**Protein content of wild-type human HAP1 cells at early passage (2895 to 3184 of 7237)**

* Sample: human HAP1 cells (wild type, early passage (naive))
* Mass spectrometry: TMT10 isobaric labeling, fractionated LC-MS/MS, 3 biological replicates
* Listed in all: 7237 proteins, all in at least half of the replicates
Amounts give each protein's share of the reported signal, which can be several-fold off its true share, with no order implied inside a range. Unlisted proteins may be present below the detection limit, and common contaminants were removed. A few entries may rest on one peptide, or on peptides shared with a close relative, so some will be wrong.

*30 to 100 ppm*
{"gene name": "ABHD15", "protein": "Protein ABHD15"}
{"gene name": "ABLIM1", "protein": "Actin-binding LIM protein 1"}
{"gene name": "ABRAXAS2", "protein": "BRISC complex subunit Abraxas 2"}
{"gene name": "ACOT13", "protein": "Acyl-coenzyme A thioesterase 13"}
{"gene name": "ACSS1", "protein": "Acetyl-coenzyme A synthetase 2-like, mitochondrial"}
{"gene name": "ADPRS", "protein": "ADP-ribosylhydrolase ARH3"}
{"gene name": "AGO2", "protein": "Protein argonaute-2"}
{"gene name": "AP2S1", "protein": "AP-2 complex subunit sigma"}
{"gene name": "APOO", "protein": "MICOS complex subunit MIC26"}
{"gene name": "APOOL", "protein": "MICOS complex subunit MIC27"}
{"gene name": "APPL2", "protein": "DCC-interacting protein 13-beta"}
{"gene name": "ARF6", "protein": "ADP-ribosylation factor 6"}
{"gene name": "ARFGAP3", "protein": "ADP-ribosylation factor GTPase-activating protein 3"}
{"gene name": "ARFIP2", "protein": "Arfaptin-2"}
{"gene name": "ARL1", "protein": "ADP-ribosylation factor-like protein 1"}
{"gene name": "ARL3", "protein": "ADP-ribosylation factor-like protein 3"}
{"gene name": "ARMC9", "protein": "LisH domain-containing protein ARMC9"}
{"gene name": "ARMH3", "protein": "Armadillo-like helical domain-containing protein 3"}
{"gene name": "ARPP19", "protein": "cAMP-regulated phosphoprotein 19"}
{"gene name": "ARRB2", "protein": "Beta-arrestin-2"}
{"gene name": "ASAP1", "protein": "Arf-GAP with SH3 domain, ANK repeat and PH domain-containing protein 1"}
{"gene name": "ATL2", "protein": "Atlastin-2"}
{"gene name": "ATP2B4", "protein": "Plasma membrane calcium-transporting ATPase 4"}
{"gene name": "ATP6AP2", "protein": "Renin receptor"}
{"gene name": "ATP6V0A1", "protein": "V-type proton ATPase 116 kDa subunit a 1"}
{"gene name": "B4GAT1", "protein": "Beta-1,4-glucuronyltransferase 1"}
{"gene name": "BBX", "protein": "HMG box transcription factor BBX"}
{"gene name": "BLVRB", "protein": "Flavin reductase (NADPH)"}
{"gene name": "BRAT1", "protein": "Integrator complex assembly factor BRAT1"}
{"gene name": "BRSK2", "protein": "Serine/threonine-protein kinase BRSK2"}
{"gene name": "C1QBP", "protein": "Complement component 1 Q subcomponent-binding protein, mitochondrial"}
{"gene name": "CAMK1D", "protein": "Calcium/calmodulin-dependent protein kinase type 1D"}
{"gene name": "CAMSAP3", "protein": "Calmodulin-regulated spectrin-associated protein 3"}
{"gene name": "CAPZA2", "protein": "F-actin-capping protein subunit alpha-2"}
{"gene name": "CASC3", "protein": "Protein CASC3"}
{"gene name": "CASP6", "protein": "Caspase-6"}
{"gene name": "CASP7", "protein": "Caspase-7"}
{"gene name": "CCDC43", "protein": "CCDC43 protein"}
{"gene name": "CCDC9", "protein": "Coiled-coil domain-containing protein 9"}
{"gene name": "CCNDBP1", "protein": "Cyclin-D1-binding protein 1"}
{"gene name": "CCNH", "protein": "Cyclin-H"}
{"gene name": "CD47", "protein": "Leukocyte surface antigen CD47"}
{"gene name": "CDC23", "protein": "Cell division cycle protein 23 homolog"}
{"gene name": "CDK5RAP1", "protein": "Mitochondrial tRNA methylthiotransferase CDK5RAP1"}
{"gene name": "CFAP298", "protein": "Cilia- and flagella-associated protein 298"}
{"gene name": "CGAS", "protein": "Cyclic GMP-AMP synthase"}
{"gene name": "CGGBP1", "protein": "CGG triplet repeat-binding protein 1"}
{"gene name": "CHCHD6", "protein": "MICOS complex subunit"}
{"gene name": "CHD1L", "protein": "Chromodomain-helicase-DNA-binding protein 1-like"}
{"gene name": "CHDH", "protein": "Choline dehydrogenase, mitochondrial"}
{"gene name": "CHEK1", "protein": "Serine/threonine-protein kinase Chk1"}
{"gene name": "CLPP", "protein": "ATP-dependent Clp protease proteolytic subunit, mitochondrial"}
{"gene name": "CMAS", "protein": "N-acylneuraminate cytidylyltransferase"}
{"gene name": "CNOT9", "protein": "CCR4-NOT transcription complex subunit 9"}
{"gene name": "COA3", "protein": "Cytochrome c oxidase assembly factor 3 homolog, mitochondrial"}
{"gene name": "COG7", "protein": "Conserved oligomeric Golgi complex subunit 7"}
{"gene name": "COPS7B", "protein": "COP9 signalosome complex subunit 7b"}
{"gene name": "COPZ1", "protein": "Coatomer subunit zeta-1"}
{"gene name": "COX7B", "protein": "Cytochrome c oxidase subunit 7B, mitochondrial"}
{"gene name": "CRAT", "protein": "Carnitine O-acetyltransferase"}
{"gene name": "CSRP1", "protein": "Cysteine and glycine-rich protein 1"}
{"gene name": "CWF19L2", "protein": "CWF19-like protein 2"}
{"gene name": "CYB5R1", "protein": "NADH-cytochrome b5 reductase 1"}
{"gene name": "CYC1", "protein": "Cytochrome c1, heme protein, mitochondrial"}
{"gene name": "DAG1", "protein": "Dystroglycan 1"}
{"gene name": "DDB2", "protein": "DNA damage-binding protein 2"}
{"gene name": "DERA", "protein": "Deoxyribose-phosphate aldolase"}
{"gene name": "DGCR8", "protein": "Microprocessor complex subunit DGCR8"}
{"gene name": "DNA2", "protein": "DNA replication ATP-dependent helicase/nuclease DNA2"}
{"gene name": "DNTTIP1", "protein": "Deoxynucleotidyltransferase terminal-interacting protein 1"}
{"gene name": "DOCK6", "protein": "Dedicator of cytokinesis protein 6"}
{"gene name": "DOP1B", "protein": "Protein DOP1B"}
{"gene name": "DPYSL3", "protein": "Dihydropyrimidinase-related protein 3"}
{"gene name": "DRAP1", "protein": "Dr1-associated corepressor"}
{"gene name": "DTL", "protein": "Denticleless protein homolog"}
{"gene name": "DVL2", "protein": "Segment polarity protein dishevelled homolog DVL-2"}
{"gene name": "EFHD2", "protein": "EF-hand domain-containing protein D2"}
{"gene name": "EIF2D", "protein": "Eukaryotic translation initiation factor 2D"}
{"gene name": "ELP2", "protein": "Elongator complex protein 2"}
{"gene name": "ERCC3", "protein": "General transcription and DNA repair factor IIH helicase/translocase subunit XPB"}
{"gene name": "ERGIC1", "protein": "Endoplasmic reticulum-Golgi intermediate compartment protein 1"}
{"gene name": "ERI1", "protein": "3'-5' exoribonuclease 1"}
{"gene name": "ERMP1", "protein": "Endoplasmic reticulum metallopeptidase 1"}
{"gene name": "ESRP1", "protein": "Epithelial-splicing regulatory protein 1"}
{"gene name": "EWSR1", "protein": "RNA-binding protein EWS"}
{"gene name": "EXOC6B", "protein": "Exocyst complex component 6B"}
{"gene name": "F11R", "protein": "Junctional adhesion molecule A"}
{"gene name": "F5H5P2", "protein": "2-oxoisovalerate dehydrogenase subunit alpha"}
{"gene name": "FADS1", "protein": "Fatty acid desaturase 1"}
{"gene name": "FAM133B", "protein": "Protein FAM133B"}
{"gene name": "FAM83D", "protein": "Chromosome 20 open reading frame 129"}
{"gene name": "FBXO22", "protein": "F-box only protein 22"}
{"gene name": "FOCAD", "protein": "Focadhesin"}
{"gene name": "FPGT", "protein": "Fucose-1-phosphate guanylyltransferase"}
{"gene name": "FUNDC2", "protein": "FUN14 domain-containing protein 2"}
{"gene name": "GALM", "protein": "Galactose mutarotase"}
{"gene name": "GK", "protein": "Glycerol kinase"}
{"gene name": "GMPR2", "protein": "GMP reductase"}
{"gene name": "GPATCH4", "protein": "G patch domain-containing protein 4"}
{"gene name": "GRWD1", "protein": "Glutamate-rich WD repeat-containing protein 1"}
{"gene name": "GUF1", "protein": "Translation factor GUF1, mitochondrial"}
{"gene name": "H1-2", "protein": "Histone H1.2"}
{"gene name": "HARS2", "protein": "Histidine--tRNA ligase, mitochondrial"}
{"gene name": "HMGN2", "protein": "Non-histone chromosomal protein HMG-17"}
{"gene name": "HS1BP3", "protein": "HCLS1-binding protein 3"}
{"gene name": "HSPA12A", "protein": "Heat shock 70 kDa protein 12A"}
{"gene name": "IDI1", "protein": "Isopentenyl-diphosphate Delta-isomerase 1"}
{"gene name": "IFT74", "protein": "Intraflagellar transport protein 74 homolog"}
{"gene name": "INTS14", "protein": "Integrator complex subunit 14"}
{"gene name": "INTS6", "protein": "Integrator complex subunit 6"}
{"gene name": "JMY", "protein": "Junction-mediating and -regulatory protein"}
{"gene name": "KEAP1", "protein": "Kelch-like ECH-associated protein 1"}
{"gene name": "KIDINS220", "protein": "Kinase D-interacting substrate of 220 kDa"}
{"gene name": "KPNA1", "protein": "Importin subunit alpha-5"}
{"gene name": "KTI12", "protein": "Protein KTI12 homolog"}
{"gene name": "LDAH", "protein": "Lipid droplet-associated hydrolase"}
{"gene name": "LENG8", "protein": "Leukocyte receptor cluster member 8"}
{"gene name": "LLPH", "protein": "Protein LLP homolog"}
{"gene name": "LRRC42", "protein": "Leucine-rich repeat-containing protein 42"}
{"gene name": "LRRC57", "protein": "Leucine-rich repeat-containing protein 57"}
{"gene name": "MACROD1", "protein": "ADP-ribose glycohydrolase MACROD1"}
{"gene name": "MAEA", "protein": "Macrophage erythroblast attacher"}
{"gene name": "MAK16", "protein": "Protein MAK16 homolog"}
{"gene name": "MAML2", "protein": "Mastermind-like protein 2"}
{"gene name": "MAN2A1", "protein": "Alpha-mannosidase 2"}
{"gene name": "MAOA", "protein": "Amine oxidase [flavin-containing] A"}
{"gene name": "MAP1LC3B2", "protein": "Microtubule-associated protein 1 light chain 3 beta 2"}
{"gene name": "MAP2K4", "protein": "Dual specificity mitogen-activated protein kinase kinase 4"}
{"gene name": "MAPKAPK2", "protein": "MAP kinase-activated protein kinase 2"}
{"gene name": "MAPRE2", "protein": "Microtubule-associated protein RP/EB family member 2"}
{"gene name": "MBOAT7", "protein": "Membrane-bound acylglycerophosphatidylinositol O-acyltransferase MBOAT7"}
{"gene name": "MEPCE", "protein": "7SK snRNA methylphosphate capping enzyme"}
{"gene name": "MFSD10", "protein": "Major facilitator superfamily domain-containing protein 10"}
{"gene name": "MICALL1", "protein": "MICAL-like protein 1"}
{"gene name": "MICU1", "protein": "Calcium uptake protein 1, mitochondrial"}
{"gene name": "MIS18BP1", "protein": "Mis18-binding protein 1"}
{"gene name": "MKLN1", "protein": "Muskelin"}
{"gene name": "MOB3A", "protein": "MOB kinase activator 3A"}
{"gene name": "MPG", "protein": "DNA-3-methyladenine glycosylase"}
{"gene name": "MPHOSPH6", "protein": "M-phase phosphoprotein 6"}
{"gene name": "MRPS18B", "protein": "Small ribosomal subunit protein mS40"}
{"gene name": "MRPS28", "protein": "Small ribosomal subunit protein bS1m"}
{"gene name": "MRPS7", "protein": "28S ribosomal protein S7, mitochondrial"}
{"gene name": "MTCH2", "protein": "Mitochondrial carrier homolog 2"}
{"gene name": "N4BP1", "protein": "NEDD4-binding protein 1"}
{"gene name": "NAA35", "protein": "N-alpha-acetyltransferase 35, NatC auxiliary subunit"}
{"gene name": "NACA", "protein": "Nascent polypeptide-associated complex subunit alpha, muscle-specific form"}
{"gene name": "NARS2", "protein": "Asparaginyl-tRNA synthetase"}
{"gene name": "NDUFA10", "protein": "NADH dehydrogenase [ubiquinone] 1 alpha subcomplex subunit 10, mitochondrial"}
{"gene name": "NDUFA12", "protein": "NADH dehydrogenase [ubiquinone] 1 alpha subcomplex subunit 12"}
{"gene name": "NDUFAF7", "protein": "Protein arginine methyltransferase NDUFAF7, mitochondrial"}
{"gene name": "NDUFB6", "protein": "NADH dehydrogenase [ubiquinone] 1 beta subcomplex subunit 6"}
{"gene name": "NECAP2", "protein": "Adaptin ear-binding coat-associated protein 2"}
{"gene name": "NF2", "protein": "Merlin"}
{"gene name": "NFKB1", "protein": "Nuclear factor NF-kappa-B p105 subunit"}
{"gene name": "NFRKB", "protein": "Nuclear factor related to kappa-B-binding protein"}
{"gene name": "NHSL1", "protein": "NHS-like protein 1"}
{"gene name": "NME2P1", "protein": "Putative nucleoside diphosphate kinase"}
{"gene name": "NMT2", "protein": "Glycylpeptide N-tetradecanoyltransferase 2"}
{"gene name": "NSUN5", "protein": "28S rRNA (cytosine-C(5))-methyltransferase"}
{"gene name": "NUDT12", "protein": "NAD-capped RNA hydrolase NUDT12"}
{"gene name": "NUFIP1", "protein": "FMR1-interacting protein NUFIP1"}
{"gene name": "NUPL2", "protein": "Nucleoporin-like protein 2"}
{"gene name": "OBI1", "protein": "ORC ubiquitin ligase 1"}
{"gene name": "ODF2", "protein": "Outer dense fiber protein 2"}
{"gene name": "OPHN1", "protein": "Oligophrenin-1"}
{"gene name": "ORC4", "protein": "Origin recognition complex subunit 4"}
{"gene name": "OSBPL6", "protein": "Oxysterol-binding protein-related protein 6"}
{"gene name": "PABPN1", "protein": "Polyadenylate-binding protein 2"}
{"gene name": "PACSIN3", "protein": "Protein kinase C and casein kinase substrate in neurons protein 3"}
{"gene name": "PATL1", "protein": "Protein PAT1 homolog 1"}
{"gene name": "PBDC1", "protein": "Protein PBDC1"}
{"gene name": "PDCD4", "protein": "Programmed cell death protein 4"}
{"gene name": "PDE12", "protein": "2',5'-phosphodiesterase 12"}
{"gene name": "PDPK1", "protein": "3-phosphoinositide-dependent protein kinase 1"}
{"gene name": "PDPR", "protein": "Pyruvate dehydrogenase phosphatase regulatory subunit, mitochondrial"}
{"gene name": "PEX3", "protein": "Peroxisomal biogenesis factor 3"}
{"gene name": "PGRMC1", "protein": "Membrane-associated progesterone receptor component 1"}
{"gene name": "PHF14", "protein": "PHD finger protein 14"}
{"gene name": "PHF2", "protein": "Lysine-specific demethylase PHF2"}
{"gene name": "PI4KB", "protein": "Phosphatidylinositol 4-kinase beta"}
{"gene name": "PNPLA8", "protein": "Calcium-independent phospholipase A2-gamma"}
{"gene name": "POGK", "protein": "Pogo transposable element with KRAB domain"}
{"gene name": "POLB", "protein": "DNA polymerase beta"}
{"gene name": "PPP1R9B", "protein": "Neurabin-2"}
{"gene name": "PREB", "protein": "Prolactin regulatory element-binding protein"}
{"gene name": "PRKAA1", "protein": "5'-AMP-activated protein kinase catalytic subunit alpha-1"}
{"gene name": "PSPH", "protein": "Phosphoserine phosphatase"}
{"gene name": "PTTG1", "protein": "Securin"}
{"gene name": "RAB11FIP1", "protein": "Rab11 family-interacting protein 1"}
{"gene name": "RAB12", "protein": "Ras-related protein Rab-12"}
{"gene name": "RAB24", "protein": "Ras-related protein Rab-24"}
{"gene name": "RAB39B", "protein": "Ras-related protein Rab-39B"}
{"gene name": "RAB6A", "protein": "Ras-related protein Rab-6A"}
{"gene name": "RABEP1", "protein": "Rab GTPase-binding effector protein 1"}
{"gene name": "RABGGTB", "protein": "Geranylgeranyl transferase type-2 subunit beta"}
{"gene name": "RAI1", "protein": "Retinoic acid-induced protein 1"}
{"gene name": "RANBP3", "protein": "Ran-binding protein 3"}
{"gene name": "RBP1", "protein": "Retinol-binding protein 1"}
{"gene name": "RBPJ", "protein": "Recombining binding protein suppressor of hairless"}
{"gene name": "RCL1", "protein": "RNA 3'-terminal phosphate cyclase-like protein"}
{"gene name": "RCN1", "protein": "Reticulocalbin-1"}
{"gene name": "REXO2", "protein": "Oligoribonuclease, mitochondrial"}
{"gene name": "RFT1", "protein": "Protein RFT1 homolog"}
{"gene name": "RICTOR", "protein": "Rapamycin-insensitive companion of mTOR"}
{"gene name": "RIOX2", "protein": "Ribosomal oxygenase 2"}
{"gene name": "RIPK1", "protein": "Receptor-interacting serine/threonine-protein kinase 1"}
{"gene name": "RMDN1", "protein": "Regulator of microtubule dynamics protein 1"}
{"gene name": "RNASEH2A", "protein": "Ribonuclease H2 subunit A"}
{"gene name": "RNGTT", "protein": "mRNA-capping enzyme"}
{"gene name": "RPRD1B", "protein": "Regulation of nuclear pre-mRNA domain-containing protein 1B"}
{"gene name": "RPS27", "protein": "Small ribosomal subunit protein eS27"}
{"gene name": "RSRC1", "protein": "Serine/Arginine-related protein 53"}
{"gene name": "RTN4IP1", "protein": "NAD(P)H oxidoreductase RTN4IP1, mitochondrial"}
{"gene name": "S100A11", "protein": "Protein S100-A11"}
{"gene name": "SASS6", "protein": "Spindle assembly abnormal protein 6 homolog"}
{"gene name": "SCARB1", "protein": "SCARB1 protein"}
{"gene name": "SCARB2", "protein": "Lysosome membrane protein 2"}
{"gene name": "SCPEP1", "protein": "Retinoid-inducible serine carboxypeptidase"}
{"gene name": "SDE2", "protein": "Splicing regulator SDE2"}
{"gene name": "SEC62", "protein": "Translocation protein SEC62"}
{"gene name": "SENP1", "protein": "Sentrin-specific protease 1"}
{"gene name": "SEPT6", "protein": "Septin 6, isoform CRA_b"}
{"gene name": "SETDB1", "protein": "Histone-lysine N-methyltransferase SETDB1"}
{"gene name": "SH3BGRL3", "protein": "SH3 domain-binding glutamic acid-rich-like protein 3"}
{"gene name": "SHCBP1", "protein": "SHC SH2 domain-binding protein 1"}
{"gene name": "SIAE", "protein": "Sialate O-acetylesterase"}
{"gene name": "SIRT1", "protein": "NAD-dependent protein deacetylase sirtuin-1"}
{"gene name": "SLC16A3", "protein": "Monocarboxylate transporter 4"}
{"gene name": "SLC25A11", "protein": "Mitochondrial 2-oxoglutarate/malate carrier protein"}
{"gene name": "SLC25A4", "protein": "ADP/ATP translocase 1"}
{"gene name": "SLC38A1", "protein": "Sodium-coupled neutral amino acid transporter 1"}
{"gene name": "SNUPN", "protein": "Snurportin-1"}
{"gene name": "SNX30", "protein": "Sorting nexin-30"}
{"gene name": "SPC25", "protein": "Kinetochore protein Spc25"}
{"gene name": "SPCS3", "protein": "Signal peptidase complex subunit 3"}
{"gene name": "SRGAP2", "protein": "SLIT-ROBO Rho GTPase-activating protein 2"}
{"gene name": "STIM1", "protein": "STIM1L"}
{"gene name": "STX3", "protein": "Syntaxin-3"}
{"gene name": "SUN2", "protein": "SUN domain-containing protein 2"}
{"gene name": "SURF6", "protein": "Surfeit locus protein 6"}
{"gene name": "SUV39H1", "protein": "Histone-lysine N-methyltransferase SUV39H1"}
{"gene name": "SUZ12", "protein": "Polycomb protein SUZ12"}
{"gene name": "SVIL", "protein": "Supervillin"}
{"gene name": "SYF2", "protein": "Pre-mRNA-splicing factor SYF2"}
{"gene name": "SYNGR2", "protein": "Synaptogyrin-2"}
{"gene name": "SYNRG", "protein": "Synergin gamma"}
{"gene name": "TAF4", "protein": "Transcription initiation factor TFIID subunit 4"}
{"gene name": "TAMM41", "protein": "Phosphatidate cytidylyltransferase, mitochondrial"}
{"gene name": "TCEAL4", "protein": "Transcription elongation factor A protein-like 4"}
{"gene name": "TERF2IP", "protein": "Telomeric repeat-binding factor 2-interacting protein 1"}
{"gene name": "TEX264", "protein": "Testis-expressed protein 264"}
{"gene name": "THADA", "protein": "tRNA (32-2'-O)-methyltransferase regulator THADA"}
{"gene name": "THOC5", "protein": "THO complex subunit 5"}
{"gene name": "THOC6", "protein": "THO complex subunit 6"}
{"gene name": "TIMM23", "protein": "Mitochondrial import inner membrane translocase subunit Tim23"}
{"gene name": "TLE3", "protein": "Transducin-like enhancer protein 3"}
{"gene name": "TMA7", "protein": "Translation machinery-associated protein 7"}
{"gene name": "TMEM192", "protein": "Transmembrane protein 192"}
{"gene name": "TMX2", "protein": "Thioredoxin-related transmembrane protein 2"}
{"gene name": "TPMT", "protein": "Thiopurine S-methyltransferase"}
{"gene name": "TRIM22", "protein": "E3 ubiquitin-protein ligase TRIM22"}
{"gene name": "TRIM26", "protein": "Tripartite motif-containing protein 26"}
{"gene name": "TRPS1", "protein": "Zinc finger transcription factor Trps1"}
{"gene name": "TTC19", "protein": "Tetratricopeptide repeat protein 19, mitochondrial"}
{"gene name": "TTC9C", "protein": "Tetratricopeptide repeat protein 9C"}
{"gene name": "UBA5", "protein": "Ubiquitin-like modifier-activating enzyme 5"}
{"gene name": "UBFD1", "protein": "Ubiquitin domain-containing protein UBFD1"}
{"gene name": "UBXN6", "protein": "UBX domain-containing protein 6"}
{"gene name": "UBXN7", "protein": "UBX domain-containing protein 7"}
{"gene name": "UFSP2", "protein": "Ufm1-specific protease 2"}
{"gene name": "UQCRB", "protein": "Cytochrome b-c1 complex subunit 7"}
{"gene name": "VCAM1", "protein": "Vascular cell adhesion protein 1"}
{"gene name": "VPS11", "protein": "Vacuolar protein sorting 11 (Yeast), isoform CRA_a"}
{"gene name": "WDR6", "protein": "WD repeat-containing protein 6"}
{"gene name": "WDR74", "protein": "WD repeat-containing protein 74"}
{"gene name": "WNK2", "protein": "Serine/threonine-protein kinase WNK2"}
{"gene name": "WRN", "protein": "Bifunctional 3'-5' exonuclease/ATP-dependent helicase WRN"}
{"gene name": "XPC", "protein": "DNA repair protein complementing XP-C cells"}
{"gene name": "XPNPEP3", "protein": "Xaa-Pro aminopeptidase 3"}
{"gene name": "YEATS2", "protein": "YEATS domain-containing protein 2"}
{"gene name": "ZC2HC1A", "protein": "Zinc finger C2HC domain-containing protein 1A"}
{"gene name": "ZC3H13", "protein": "Zinc finger CCCH domain-containing protein 13"}
{"gene name": "ZC3H4", "protein": "Zinc finger CCCH domain-containing protein 4"}
{"gene name": "ZC3H7B", "protein": "Zinc finger CCCH domain-containing protein 7B"}
{"gene name": "ZNF217", "protein": "Zinc finger protein 217"}
{"gene name": "ZNF516", "protein": "Zinc finger protein 516"}
{"gene name": "ZNF644", "protein": "Zinc finger protein 644"}
{"gene name": "ZNF687", "protein": "Zinc finger protein 687"}
{"gene name": "ZYX", "protein": "Zyxin"}